**Protein content of untreated human A549 lung adenocarcinoma cells [1-252 of 1261]**

A549 is a widely used human lung adenocarcinoma cell line of alveolar epithelial origin. The cells here are the untreated control population from a study of cisplatin resistance. They were grown in medium containing either light or heavy lysine so that their proteins could be measured alongside a second population in the same run.

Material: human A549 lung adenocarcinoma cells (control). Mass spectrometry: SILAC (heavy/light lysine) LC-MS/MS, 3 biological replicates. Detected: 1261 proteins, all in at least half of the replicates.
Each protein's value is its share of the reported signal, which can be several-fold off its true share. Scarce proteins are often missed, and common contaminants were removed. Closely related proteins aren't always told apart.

| Rank | Gene | Accession | Description | Abundance (%) |
| --- | --- | --- | --- | --- |
| 1 | ALDH1A1 | P00352 | Aldehyde dehydrogenase 1A1 | 5.7 |
| 2 | AKR1B10 | O60218 | Aldo-keto reductase family 1 member B10 | 3.9 |
| 3 | FLNA | P21333 | Filamin-A | 2.8 |
| 4 | ANXA2/ANXA2P2 | P07355 | Annexin A2 | 2.2 |
| 5 | AKR1B1 | P15121 | Aldo-keto reductase family 1 member B1 | 1.9 |
| 6 | PKM | P14618 | Pyruvate kinase PKM | 1.9 |
| 7 | KRT8 | P05787 | Keratin, type II cytoskeletal 8 | 1.8 |
| 8 | LDHB | P07195 | L-lactate dehydrogenase B chain | 1.8 |
| 9 | NQO1 | P15559 | NAD(P)H dehydrogenase [quinone] 1 | 1.8 |
| 10 | HSP90AA1 | P07900 | Heat shock protein HSP 90-alpha | 1.8 |
| 11 | ANXA1 | P04083 | Annexin A1 | 1.7 |
| 12 | LDHA | P00338 | L-lactate dehydrogenase A chain | 1.6 |
| 13 | UCHL1 | P09936 | Ubiquitin carboxyl-terminal hydrolase isozyme L1 | 1.5 |
| 14 | TPI1 | P60174 | Triosephosphate isomerase | 1.4 |
| 15 | TKT | P29401 | Transketolase | 1.4 |
| 16 | ENO1 | P06733 | Alpha-enolase | 1.3 |
| 17 | MYH9 | P35579 | Myosin-9 | 1.2 |
| 18 | ACTN4 | O43707 | Alpha-actinin-4 | 1.2 |
| 19 | ACTG1 | P63261 | Actin, cytoplasmic 2 | 1.2 |
| 20 | HSPD1 | P10809 | 60 kDa heat shock protein, mitochondrial | 1.1 |
| 21 | YWHAZ | P63104 | 14-3-3 protein zeta/delta | 1.1 |
| 22 | HSPA8 | P11142 | Heat shock cognate 71 kDa protein | 1.1 |
| 23 | NCL | P19338 | Nucleolin | 1.1 |
| 24 | AKR1C2 | P52895 | Aldo-keto reductase family 1 member C2 | 1 |
| 25 | TUBA1B/TUBA1A/TUBA3E | P68363 | Tubulin alpha-1B chain | 0.94 |
| 26 | PSMD11 | O00231 | 26S proteasome non-ATPase regulatory subunit 11 | 0.91 |
| 27 | PGK1 | P00558 | Phosphoglycerate kinase 1 | 0.88 |
| 28 | PGD | P52209 | 6-phosphogluconate dehydrogenase, decarboxylating | 0.87 |
| 29 | YWHAE | P62258 | 14-3-3 protein epsilon | 0.82 |
| 30 | FLNB | O75369 | Filamin-B | 0.81 |
| 31 | HSPA1A/HSPA1B | P0DMV8 | Heat shock 70 kDa protein 1A | 0.74 |
| 32 | ALDH3A1 | P30838 | Aldehyde dehydrogenase, dimeric NADP-preferring | 0.69 |
| 33 | TALDO1 | P37837 | Transaldolase | 0.63 |
| 34 | UGDH | O60701 | UDP-glucose 6-dehydrogenase | 0.63 |
| 35 | NAMPT | P43490 | Nicotinamide phosphoribosyltransferase | 0.58 |
| 36 | HSP90B1 | P14625 | Endoplasmin | 0.55 |
| 37 | AKR1A1 | P14550 | Aldo-keto reductase family 1 member A1 | 0.55 |
| 38 | GAPDH | P04406 | Glyceraldehyde-3-phosphate dehydrogenase | 0.55 |
| 39 | GPI | P06744 | Glucose-6-phosphate isomerase | 0.53 |
| 40 | VDAC1 | P21796 | Non-selective voltage-gated ion channel VDAC1 | 0.53 |
| 41 | EEF2 | P13639 | Elongation factor 2 | 0.52 |
| 42 | HSPA5 | P11021 | Endoplasmic reticulum chaperone BiP | 0.52 |
| 43 | ALDOA | P04075 | Fructose-bisphosphate aldolase A | 0.52 |
| 44 | RPS8 | P62241 | Small ribosomal subunit protein eS8 | 0.5 |
| 45 | HMGB1 | P09429 | High mobility group protein B1 | 0.49 |
| 46 | CANX | P27824 | Calnexin | 0.49 |
| 47 | IQGAP1 | P46940 | Ras GTPase-activating-like protein IQGAP1 | 0.48 |
| 48 | SLC3A2 | P08195 | Amino acid transporter heavy chain SLC3A2 | 0.48 |
| 49 | P4HB | P07237 | Protein disulfide-isomerase | 0.47 |
| 50 | TUBB4B/TUBB2A/TUBB2B | P68371 | Tubulin beta-4B chain | 0.46 |
| 51 | RAN | P62826 | GTP-binding nuclear protein Ran | 0.46 |
| 52 | CTSD | P07339 | Cathepsin D | 0.45 |
| 53 | TLN1 | Q9Y490 | Talin-1 | 0.44 |
| 54 | RPL10A | P62906 | Large ribosomal subunit protein uL1 | 0.43 |
| 55 | ACLY | P53396 | ATP-citrate synthase | 0.42 |
| 56 | SLC25A6 | P12236 | ADP/ATP translocase 3 | 0.42 |
| 57 | RPS3 | P23396 | Small ribosomal subunit protein uS3 | 0.41 |
| 58 | PLEC | Q15149 | Plectin | 0.35 |
| 59 | RPS2 | P15880 | Small ribosomal subunit protein uS5 | 0.35 |
| 60 | VDAC2 | P45880 | Non-selective voltage-gated ion channel VDAC2 | 0.34 |
| 61 | RPL7A | P62424 | Large ribosomal subunit protein eL8 | 0.32 |
| 62 | AHNAK | Q09666 | Neuroblast differentiation-associated protein AHNAK | 0.31 |
| 63 | H1-2/H1-1/H1-6 | P16403 | Histone H1.2 | 0.31 |
| 64 | LRPPRC | P42704 | Leucine-rich PPR motif-containing protein, mitochondrial | 0.31 |
| 65 | CLTC | Q00610 | Clathrin heavy chain 1 | 0.31 |
| 66 | CNN3 | Q15417 | Calponin-3 | 0.29 |
| 67 | SLC25A5 | P05141 | ADP/ATP translocase 2 | 0.29 |
| 68 | VCP | P55072 | Transitional endoplasmic reticulum ATPase | 0.28 |
| 69 | PTGR1 | Q14914 | Prostaglandin reductase 1 | 0.28 |
| 70 | VCL | P18206 | Vinculin | 0.27 |
| 71 | XRCC5 | P13010 | X-ray repair cross-complementing protein 5 | 0.27 |
| 72 | AHCY | P23526 | Adenosylhomocysteinase | 0.27 |
| 73 | NNMT | P40261 | Nicotinamide N-methyltransferase | 0.27 |
| 74 | PRKDC | P78527 | DNA-dependent protein kinase catalytic subunit | 0.26 |
| 75 | ITGB1 | P05556 | Integrin beta-1 | 0.26 |
| 76 | RACK1 | P63244 | Small ribosomal subunit protein RACK1 | 0.26 |
| 77 | YWHAQ | P27348 | 14-3-3 protein theta | 0.25 |
| 78 | YWHAB | P31946 | 14-3-3 protein beta/alpha | 0.25 |
| 79 | GSTP1 | P09211 | Glutathione S-transferase P | 0.25 |
| 80 | BASP1 | P80723 | Brain acid soluble protein 1 | 0.25 |
| 81 | RPL7 | P18124 | Large ribosomal subunit protein uL30 | 0.24 |
| 82 | TPM3 | P06753 | Tropomyosin alpha-3 chain | 0.24 |
| 83 | RANBP2/RGPD8/RGPD5 | P49792 | E3 SUMO-protein ligase RanBP2 | 0.23 |
| 84 | KRT7 | P08729 | Keratin, type II cytoskeletal 7 | 0.23 |
| 85 | ASPH | Q12797 | Aspartyl/asparaginyl beta-hydroxylase | 0.23 |
| 86 | TGM2 | P21980 | Protein-glutamine gamma-glutamyltransferase 2 | 0.22 |
| 87 | HSPB1 | P04792 | Heat shock protein beta-1 | 0.22 |
| 88 | RPS3A | P61247 | Small ribosomal subunit protein eS1 | 0.22 |
| 89 | HSP90AB1 | P08238 | Heat shock protein HSP 90-beta | 0.21 |
| 90 | CLIC1 | O00299 | Chloride intracellular channel protein 1 | 0.21 |
| 91 | PRDX6 | P30041 | Peroxiredoxin-6 | 0.21 |
| 92 | MAP4 | P27816 | Microtubule-associated protein 4 | 0.2 |
| 93 | FKBP3 | Q00688 | Peptidyl-prolyl cis-trans isomerase FKBP3 | 0.2 |
| 94 | EZR | P15311 | Ezrin | 0.19 |
| 95 | MSN | P26038 | Moesin | 0.19 |
| 96 | PSMA6 | P60900 | Proteasome subunit alpha type-6 | 0.18 |
| 97 | ATP5F1B | P06576 | ATP synthase F(1) complex subunit beta, mitochondrial | 0.18 |
| 98 | PRKCSH | P14314 | Glucosidase 2 subunit beta | 0.18 |
| 99 | EEF1B2 | P24534 | Elongation factor 1-beta | 0.18 |
| 100 | ACTN1 | P12814 | Alpha-actinin-1 | 0.18 |
| 101 | HSPA9 | P38646 | Stress-70 protein, mitochondrial | 0.17 |
| 102 | EEF1A1/EEF1A1P5 | P68104 | Elongation factor 1-alpha 1 | 0.17 |
| 103 | PDIA4 | P13667 | Protein disulfide-isomerase A4 | 0.17 |
| 104 | AARS1 | P49588 | Alanine--tRNA ligase, cytoplasmic | 0.17 |
| 105 | HNRNPU | Q00839 | Heterogeneous nuclear ribonucleoprotein U | 0.17 |
| 106 | RPLP0/RPLP0P6 | P05388 | Large ribosomal subunit protein uL10 | 0.17 |
| 107 | PYGB | P11216 | Glycogen phosphorylase, brain form | 0.17 |
| 108 | KTN1 | Q86UP2 | Kinectin | 0.16 |
| 109 | EPRS1 | P07814 | Bifunctional glutamate/proline--tRNA ligase | 0.16 |
| 110 | ECHS1 | P30084 | Enoyl-CoA hydratase, mitochondrial | 0.16 |
| 111 | PDIA3 | P30101 | Protein disulfide-isomerase A3 | 0.16 |
| 112 | CACYBP | Q9HB71 | Calcyclin-binding protein | 0.16 |
| 113 | RPS4X/RPS4Y1/RPS4Y2 | P62701 | Small ribosomal subunit protein eS4, X isoform | 0.16 |
| 114 | PSME1 | Q06323 | Proteasome activator complex subunit 1 | 0.15 |
| 115 | CAND1 | Q86VP6 | Cullin-associated NEDD8-dissociated protein 1 | 0.15 |
| 116 | CCT8 | P50990 | T-complex protein 1 subunit theta | 0.15 |
| 117 | ALDH2 | P05091 | Aldehyde dehydrogenase, mitochondrial | 0.15 |
| 118 | XRCC6 | P12956 | X-ray repair cross-complementing protein 6 | 0.15 |
| 119 | HSPA4 | P34932 | Heat shock 70 kDa protein 4 | 0.15 |
| 120 | ETFB | P38117 | Electron transfer flavoprotein subunit beta | 0.14 |
| 121 | ANP32B | Q92688 | Acidic leucine-rich nuclear phosphoprotein 32 family member B | 0.14 |
| 122 | MVP | Q14764 | Major vault protein | 0.14 |
| 123 | CBR1 | P16152 | Carbonyl reductase [NADPH] 1 | 0.14 |
| 124 | TPD52 | P55327 | Tumor protein D52 | 0.14 |
| 125 | MTHFD1 | P11586 | C-1-tetrahydrofolate synthase, cytoplasmic | 0.14 |
| 126 | BCAP31 | P51572 | B-cell receptor-associated protein 31 | 0.14 |
| 127 | DYNC1H1 | Q14204 | Cytoplasmic dynein 1 heavy chain 1 | 0.14 |
| 128 | PDCD6IP | Q8WUM4 | Programmed cell death 6-interacting protein | 0.13 |
| 129 | PSMA4 | P25789 | Proteasome subunit alpha type-4 | 0.13 |
| 130 | EEF1D | P29692 | Elongation factor 1-delta | 0.13 |
| 131 | HNRNPK | P61978 | Heterogeneous nuclear ribonucleoprotein K | 0.13 |
| 132 | DPYSL2 | Q16555 | Dihydropyrimidinase-related protein 2 | 0.13 |
| 133 | UBA1 | P22314 | Ubiquitin-like modifier-activating enzyme 1 | 0.13 |
| 134 | CTTN | Q14247 | Src substrate cortactin | 0.13 |
| 135 | KPNB1 | Q14974 | Importin subunit beta-1 | 0.12 |
| 136 | ETFA | P13804 | Electron transfer flavoprotein subunit alpha, mitochondrial | 0.12 |
| 137 | NPM1 | P06748 | Nucleophosmin | 0.12 |
| 138 | IARS1 | P41252 | Isoleucine--tRNA ligase, cytoplasmic | 0.12 |
| 139 | CALR | P27797 | Calreticulin | 0.12 |
| 140 | CSE1L | P55060 | Exportin-2 | 0.12 |
| 141 | MARCKS | P29966 | Myristoylated alanine-rich C-kinase substrate | 0.11 |
| 142 | UBA2 | Q9UBT2 | SUMO-activating enzyme subunit 2 | 0.11 |
| 143 | GDI2 | P50395 | Rab GDP dissociation inhibitor beta | 0.11 |
| 144 | CLIP1 | P30622 | CAP-Gly domain-containing linker protein 1 | 0.11 |
| 145 | C1QBP | Q07021 | Complement component 1 Q subcomponent-binding protein, mitochondrial | 0.11 |
| 146 | MDH2 | P40926 | Malate dehydrogenase, mitochondrial | 0.11 |
| 147 | ARHGDIA | P52565 | Rho GDP-dissociation inhibitor 1 | 0.11 |
| 148 | NACA | E9PAV3 | Nascent polypeptide-associated complex subunit alpha, muscle-specific form | 0.11 |
| 149 | LARS1 | Q9P2J5 | Leucine--tRNA ligase, cytoplasmic | 0.11 |
| 150 | ERP29 | P30040 | Endoplasmic reticulum resident protein 29 | 0.11 |
| 151 | VDAC3 | Q9Y277 | Non-selective voltage-gated ion channel VDAC3 | 0.1 |
| 152 | ACADVL | P49748 | Very long-chain specific acyl-CoA dehydrogenase, mitochondrial | 0.1 |
| 153 | ATP5F1A | P25705 | ATP synthase F(1) complex subunit alpha, mitochondrial | 0.1 |
| 154 | GLOD4 | Q9HC38 | Glyoxalase domain-containing protein 4 | 0.1 |
| 155 | CCT6A | P40227 | T-complex protein 1 subunit zeta | 0.1 |
| 156 | STIP1 | P31948 | Stress-induced-phosphoprotein 1 | 0.1 |
| 157 | SPTBN1 | Q01082 | Spectrin beta chain, non-erythrocytic 1 | 0.1 |
| 158 | ALCAM | Q13740 | CD166 antigen | 0.1 |
| 159 | PA2G4 | Q9UQ80 | Proliferation-associated protein 2G4 | 0.099 |
| 160 | SPTAN1 | Q13813 | Spectrin alpha chain, non-erythrocytic 1 | 0.097 |
| 161 | PHB1 | P35232 | Prohibitin 1 | 0.097 |
| 162 | IDH1 | O75874 | Isocitrate dehydrogenase [NADP] cytoplasmic | 0.096 |
| 163 | RPL4 | P36578 | Large ribosomal subunit protein uL4 | 0.095 |
| 164 | ANP32A | P39687 | Acidic leucine-rich nuclear phosphoprotein 32 family member A | 0.094 |
| 165 | ATIC | P31939 | Bifunctional purine biosynthesis protein ATIC | 0.094 |
| 166 | EPHX1 | P07099 | Epoxide hydrolase 1 | 0.092 |
| 167 | RPSA | P08865 | Small ribosomal subunit protein uS2 | 0.092 |
| 168 | RPL5 | P46777 | Large ribosomal subunit protein uL18 | 0.092 |
| 169 | MDH1 | P40925 | Malate dehydrogenase, cytoplasmic | 0.092 |
| 170 | PPP2R1A | P30153 | Serine/threonine-protein phosphatase 2A 65 kDa regulatory subunit A alpha isoform | 0.091 |
| 171 | PSMA5 | P28066 | Proteasome subunit alpha type-5 | 0.091 |
| 172 | HYOU1 | Q9Y4L1 | Hypoxia up-regulated protein 1 | 0.091 |
| 173 | NPEPPS | P55786 | Puromycin-sensitive aminopeptidase | 0.089 |
| 174 | PSMA7 | O14818 | Proteasome subunit alpha type-7 | 0.088 |
| 175 | HPRT1 | P00492 | Hypoxanthine-guanine phosphoribosyltransferase | 0.086 |
| 176 | SSB | P05455 | Lupus La protein | 0.085 |
| 177 | LRRC59 | Q96AG4 | Leucine-rich repeat-containing protein 59 | 0.085 |
| 178 | PICALM | H0YEH1 | Phosphatidylinositol binding clathrin assembly protein | 0.084 |
| 179 | MAPRE1 | Q15691 | Microtubule-associated protein RP/EB family member 1 | 0.083 |
| 180 | DDX1 | Q92499 | ATP-dependent RNA helicase DDX1 | 0.082 |
| 181 | TPM2 | P07951 | Tropomyosin beta chain | 0.081 |
| 182 | HNRNPA0 | Q13151 | Heterogeneous nuclear ribonucleoprotein A0 | 0.081 |
| 183 | GCLM | P48507 | Glutamate--cysteine ligase regulatory subunit | 0.081 |
| 184 | GSR | P00390 | Glutathione reductase, mitochondrial | 0.081 |
| 185 | RAB5C | P51148 | Ras-related protein Rab-5C | 0.08 |
| 186 | KYNU | Q16719 | Kynureninase | 0.08 |
| 187 | FASN | P49327 | Fatty acid synthase | 0.08 |
| 188 | RTRAF | Q9Y224 | RNA transcription, translation and transport factor protein | 0.08 |
| 189 | COPB1 | P53618 | Coatomer subunit beta | 0.08 |
| 190 | FKBP4 | Q02790 | Peptidyl-prolyl cis-trans isomerase FKBP4 | 0.079 |
| 191 | ILF3 | Q12906 | Interleukin enhancer-binding factor 3 | 0.079 |
| 192 | EIF4A1 | P60842 | Eukaryotic initiation factor 4A-I | 0.078 |
| 193 | TRIM28 | Q13263 | Transcription intermediary factor 1-beta | 0.078 |
| 194 | PLS3 | P13797 | Plastin-3 | 0.077 |
| 195 | YWHAG | P61981 | 14-3-3 protein gamma | 0.077 |
| 196 | SMC1A | Q14683 | Structural maintenance of chromosomes protein 1A | 0.077 |
| 197 | GSTO1 | P78417 | Glutathione S-transferase omega-1 | 0.076 |
| 198 | ATP2A2 | P16615 | Sarcoplasmic/endoplasmic reticulum calcium ATPase 2 | 0.076 |
| 199 | PRDX3 | P30048 | Thioredoxin-dependent peroxide reductase, mitochondrial | 0.076 |
| 200 | PABPC1 | P11940 | Polyadenylate-binding protein 1 | 0.075 |
| 201 | NUDT21 | O43809 | Cleavage and polyadenylation specificity factor subunit 5 | 0.075 |
| 202 | CAPNS1/CAPNS2 | P04632 | Calpain small subunit 1 | 0.075 |
| 203 | PDAP1 | Q13442 | 28 kDa heat- and acid-stable phosphoprotein | 0.075 |
| 204 | TXNRD1 | Q16881 | Thioredoxin reductase 1, cytoplasmic | 0.075 |
| 205 | GCN1 | Q92616 | Stalled ribosome sensor GCN1 | 0.075 |
| 206 | ATP5PB | P24539 | ATP synthase peripheral stalk subunit b, mitochondrial | 0.073 |
| 207 | RRBP1 | Q9P2E9 | Ribosome-binding protein 1 | 0.073 |
| 208 | MAP1B | P46821 | Microtubule-associated protein 1B | 0.073 |
| 209 | APMAP | Q9HDC9 | Adipocyte plasma membrane-associated protein | 0.072 |
| 210 | CTNNA1 | P35221 | Catenin alpha-1 | 0.072 |
| 211 | VAPA | Q9P0L0 | Vesicle-associated membrane protein-associated protein A | 0.072 |
| 212 | RPS6 | P62753 | Small ribosomal subunit protein eS6 | 0.071 |
| 213 | HMGB2 | P26583 | High mobility group protein B2 | 0.071 |
| 214 | AP2B1 | P63010 | AP-2 complex subunit beta | 0.071 |
| 215 | CTSB | P07858 | Cathepsin B | 0.071 |
| 216 | PSMD6 | Q15008 | 26S proteasome non-ATPase regulatory subunit 6 | 0.07 |
| 217 | HSPA2 | P54652 | Heat shock-related 70 kDa protein 2 | 0.07 |
| 218 | LRRFIP1 | Q32MZ4 | Leucine-rich repeat flightless-interacting protein 1 | 0.07 |
| 219 | RPL3 | P39023 | Large ribosomal subunit protein uL3 | 0.069 |
| 220 | PMM2 | O15305 | Phosphomannomutase 2 | 0.069 |
| 221 | KIF5B | P33176 | Kinesin-1 heavy chain | 0.069 |
| 222 | TFRC | P02786 | Transferrin receptor protein 1 | 0.067 |
| 223 | PTBP1 | P26599 | Polypyrimidine tract-binding protein 1 | 0.066 |
| 224 | EEF1G | P26641 | Elongation factor 1-gamma | 0.066 |
| 225 | PSMB7 | Q99436 | Proteasome subunit beta type-7 | 0.066 |
| 226 | NARS1 | O43776 | Asparagine--tRNA ligase, cytoplasmic | 0.065 |
| 227 | HSD17B10 | Q99714 | 3-hydroxyacyl-CoA dehydrogenase type-2 | 0.065 |
| 228 | SEPTIN9 | Q9UHD8 | Septin-9 | 0.065 |
| 229 | PPA2 | Q9H2U2 | Inorganic pyrophosphatase 2, mitochondrial | 0.065 |
| 230 | HEXB | P07686 | Beta-hexosaminidase subunit beta | 0.065 |
| 231 | RANBP1 | P43487 | Ran-specific GTPase-activating protein | 0.064 |
| 232 | XPO1 | O14980 | Exportin-1 | 0.064 |
| 233 | ANXA4 | P09525 | Annexin A4 | 0.063 |
| 234 | IMMT | Q16891 | MICOS complex subunit MIC60 | 0.063 |
| 235 | RUVBL1 | Q9Y265 | RuvB-like 1 | 0.063 |
| 236 | AK3 | Q9UIJ7 | GTP:AMP phosphotransferase AK3, mitochondrial | 0.062 |
| 237 | LTA4H | P09960 | Leukotriene A-4 hydrolase | 0.062 |
| 238 | ABCC1 | P33527 | Multidrug resistance-associated protein 1 | 0.061 |
| 239 | ECH1 | Q13011 | Delta(3,5)-Delta(2,4)-dienoyl-CoA isomerase, mitochondrial | 0.061 |
| 240 | EIF2S3/EIF2S3B | P41091 | Eukaryotic translation initiation factor 2 subunit 3 | 0.06 |
| 241 | IPO5 | O00410 | Importin-5 | 0.06 |
| 242 | MYOF | Q9NZM1 | Myoferlin | 0.06 |
| 243 | CCT2 | P78371 | T-complex protein 1 subunit beta | 0.06 |
| 244 | CCT4 | P50991 | T-complex protein 1 subunit delta | 0.06 |
| 245 | TCP1 | P17987 | T-complex protein 1 subunit alpha | 0.059 |
| 246 | NAXE | Q8NCW5 | NAD(P)H-hydrate epimerase | 0.059 |
| 247 | PPA1 | Q15181 | Inorganic pyrophosphatase | 0.059 |
| 248 | YBX1 | P67809 | Y-box-binding protein 1 | 0.057 |
| 249 | PAICS | P22234 | Bifunctional phosphoribosylaminoimidazole carboxylase/phosphoribosylaminoimidazole succinocarboxamide synthetase | 0.057 |
| 250 | PDIA6 | Q15084 | Protein disulfide-isomerase A6 | 0.057 |
| 251 | PABPC4 | Q13310 | Polyadenylate-binding protein 4 | 0.057 |
| 252 | RPN1 | P04843 | Dolichyl-diphosphooligosaccharide--protein glycosyltransferase subunit 1 | 0.056 |

Several of the most abundant proteins are detoxifying enzymes controlled by the NRF2 transcription factor, including AKR1B10, AKR1C2, NQO1 and ALDH3A1. This fits A549, whose KEAP1 defect leaves NRF2 constantly active. Glycolytic enzymes, chaperones, annexins and cytoskeletal proteins make up much of the rest of the top of the list. Values are each protein's share of the total measured intensity, not absolute amounts.